Title: N6-Succinyl-AMP

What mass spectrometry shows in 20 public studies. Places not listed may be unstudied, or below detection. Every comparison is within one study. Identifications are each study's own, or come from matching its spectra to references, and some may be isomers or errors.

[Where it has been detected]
- liver (Mus musculus): 5 studies
- fetal brain (Mus musculus): 3 studies
- brain (Mus musculus): 3 studies
- fetal liver (Mus musculus): 2 studies
- maternal and fetal samples (Mus musculus): 2 studies
- mushroom (Agaricus subrufescens): 1 study
- cultured cells (Amycolatopsis japonicum): 1 study
- cultured cells (Escherichia coli): 1 study
- MDA-MB-231 cells (Homo sapiens): 1 study
- blood (Homo sapiens): 1 study
- SNU-668 cells (Homo sapiens): 1 study
- mesenteric lymph node (Mus musculus): 1 study
- heart (Mus musculus): 1 study
- esophagus (Mus musculus): 1 study
- cultured cells (Vibrio cholerae): 1 study
- kernel (Zea mays): 1 study